== Metabolite changes over 48 hours of ex vivo culture of human stool microbiota ==

Stool from healthy human donors was diluted to 6% in a rich defined medium containing sugars, amino acids, nucleotides, vitamins and heme. The cultures were sampled at inoculation and again after 48 hours of growth. A panel of annotated fatty acids, oxylipins and bile acids was measured by reversed-phase LC-MS in negative mode.

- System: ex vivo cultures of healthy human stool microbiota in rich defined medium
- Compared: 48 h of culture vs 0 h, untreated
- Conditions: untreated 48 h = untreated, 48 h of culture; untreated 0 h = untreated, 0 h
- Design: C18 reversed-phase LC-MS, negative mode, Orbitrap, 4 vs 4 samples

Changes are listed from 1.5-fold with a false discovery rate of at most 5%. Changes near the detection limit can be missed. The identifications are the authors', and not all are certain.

Of 49 compounds tested, 1 was higher and 2 lower in “untreated 48 h” than in “untreated 0 h”.

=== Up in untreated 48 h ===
molecule	factor
3-Hydroxyoctanoic acid	4.4x

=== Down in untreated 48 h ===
compound	factor
Ribothymidine	27x
2-Hydroxypalmitic acid	3.5x

Ribothymidine (5-methyluridine) is a modified nucleoside released by breakdown of transfer RNA, and it dropped steeply over the culture period. Among the other changes listed, 3-hydroxyoctanoic acid, a bacterial fatty acid synthesis intermediate, rose, while 2-hydroxypalmitic acid fell. Cultures from one donor moved less than the others.